5575495 – Uncharacterized protein, Aedes aegypti

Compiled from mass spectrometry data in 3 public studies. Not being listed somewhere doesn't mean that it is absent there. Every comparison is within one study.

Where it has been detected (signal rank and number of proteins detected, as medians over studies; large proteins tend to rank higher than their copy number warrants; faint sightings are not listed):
embryo (Aedes aegypti with Wolbachia pipientis): rank 280 of 1000 (1 study)
testis (Aedes aegypti with Wolbachia pipientis): rank 540 of 2400 (1 study)
Aag-2 cells: rank 650 of 1400 (1 study)
Aag-2 cells (Aedes aegypti with Chikungunya virus): rank 690 of 1300 (1 study)
midgut: rank 1100 of 2900 (1 study)